# Hypoxanthine-guanine phosphoribosyltransferase (HPRT1), Bos taurus

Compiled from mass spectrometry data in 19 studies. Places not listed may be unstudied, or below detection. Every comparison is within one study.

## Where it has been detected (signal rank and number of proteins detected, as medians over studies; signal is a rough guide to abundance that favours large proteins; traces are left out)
* submandibular gland: #260 of 3100 (1 study)
* vitreous humor: #200 of 1200 (1 study)
* arcuate nucleus: #420 of 4300 (1 study)
* testis: #490 of 4400 (1 study)
* liver: #200 of 720 (1 study)
* cerebral cortex: #300 of 1200 (1 study)
* anterior pituitary: #530 of 3800 (1 study)
* cumulus cells: #490 of 2100 (1 study)
* rumen epithelium: #590 of 3000 (1 study)
* rumen wall: #270 of 560 (1 study)
* corpus luteum: #500 of 1700 (1 study)
* endometrial epithelial cells: #670 of 1700 (1 study)
* granulosa cells: #1000 of 4100 (1 study)
* MDBK cells (Bos taurus with Caprine alphaherpesvirus 1): #1000 of 3100 (1 study)
* MDBK cells: #1100 of 3100 (1 study)
* milk somatic cells: #780 of 1500 (1 study)
* blastocyst: #1400 of 2000 (1 study)
* myoblasts: #2400 of 4800 (1 study)
* kidney: #2500 of 5200 (1 study)

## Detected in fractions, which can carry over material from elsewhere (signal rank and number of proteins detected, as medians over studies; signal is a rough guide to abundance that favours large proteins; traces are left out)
* vitreous humor, extracellular vesicles: #160 of 970 (1 study)

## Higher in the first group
* pools of 4 in vivo-developed embryos from Holstein donor cows; blastocyst vs 8-12 cell stage: 4.7x (n=4)

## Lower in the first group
* culture medium of knee articular cartilage explants from 1-2-week-old calves; TNFα/IL-6/sIL-6R cytokines vs untreated: 2.1x (n=3)